Serine carboxypeptidase-like 48 (SCPL48), Arabidopsis thaliana [Q56WF8]

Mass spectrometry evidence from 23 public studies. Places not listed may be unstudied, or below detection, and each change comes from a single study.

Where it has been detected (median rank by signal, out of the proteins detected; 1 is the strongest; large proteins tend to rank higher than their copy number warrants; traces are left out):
- leaf	rank 1400 of 4000 (2 studies, 1200 to 1700)
- shoot	rank 2200 of 6100 (2 studies, 2100 to 2300)
- root	rank 2600 of 6600 (5 studies, 770 to 4200)
- rosette	rank 2300 of 4600 (2 studies, 1900 to 2700)
- seedling	rank 2700 of 6000 (6 studies, 1200 to 4100)
- leaf epidermis	rank 2400 of 3700 (1 study)
- whole plant	rank 3500 of 7700 (2 studies, 2400 to 4600)
- seed	rank 3600 of 7800 (1 study)

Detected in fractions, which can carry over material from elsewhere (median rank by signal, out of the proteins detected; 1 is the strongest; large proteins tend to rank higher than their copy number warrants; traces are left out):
- leaf apoplast, apoplastic fluid (Arabidopsis thaliana with Albugo candida)	rank 240 of 2000 (1 study)
- leaf apoplast, apoplastic fluid	rank 240 of 1800 (1 study)
- leaf apoplast, apoplastic fluid (Arabidopsis thaliana with Albugo laibachii)	rank 280 of 2000 (1 study)
- leaf, apoplastic fluid	rank 250 of 1300 (1 study)

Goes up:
- YFP-AFP2 overexpression vs dwa1 dwa2 double mutant, both in dwa1 dwa2 background, in dry seeds of Arabidopsis thaliana: 5.7× (n=3)
- 300 mM mannitol vs control, 24 h, in roots of Arabidopsis thaliana Col-0 seedlings: 2× (n=4)
- imbibed (48 h) vs freshly harvested seeds, polysomal fraction, in seeds of Arabidopsis thaliana accession Col-0: 16× (n=3)
- carbon starvation vs control with carbon, in Arabidopsis thaliana Col-0 plants: 2.1× (n=4)
- nitrogen starvation vs control with nitrogen, in Arabidopsis thaliana Col-0 plants: 3.8× (n=4)
- nitrogen starvation vs control with nitrogen, in atg5 knockout, in Arabidopsis thaliana plants: 7× (n=4)
- nitrogen starvation vs control with nitrogen, in atg7 knockout, in Arabidopsis thaliana plants: 6.5× (n=4)
- nitrogen starvation vs control with nitrogen, in atg8 nine-gene mutant, in Arabidopsis thaliana plants: 6.2× (n=4)

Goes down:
- Cvi-0 vs Col-0, imbibed seeds, monosomal fraction, in seeds of Arabidopsis thaliana accession Cvi-0 vs seeds of Arabidopsis thaliana accession Col-0: 11× (n=3)
- Cvi-0 vs Col-0, imbibed seeds, polysomal fraction, in seeds of Arabidopsis thaliana accession Cvi-0 vs seeds of Arabidopsis thaliana accession Col-0: 8.7× (n=3)